Pseudomonas aeruginosa PA0446, CoA transferase

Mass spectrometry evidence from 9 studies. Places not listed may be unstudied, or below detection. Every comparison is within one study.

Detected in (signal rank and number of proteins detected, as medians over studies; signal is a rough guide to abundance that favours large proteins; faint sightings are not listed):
  cultured cells — rank 590 of 3100 (8 studies, middle half 530 to 640)
  cultured cells (Pseudomonas aeruginosa with Pseudomonas phage phiKZ) — rank 1700 of 3300 (1 study)
  cultured cells (Pseudomonas aeruginosa with Pseudomonas phage WCHPA-P1) — rank 1900 of 3400 (1 study)

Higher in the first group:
  Pseudomonas aeruginosa cultured in LB medium to early stationary phase; oxaborole-resistant mutant 10 vs wild type: 1.9-fold (n=4)
  Pseudomonas aeruginosa cultured in LB medium to early stationary phase; oxaborole-resistant mutant 11 vs wild type: 1.7-fold (n=4)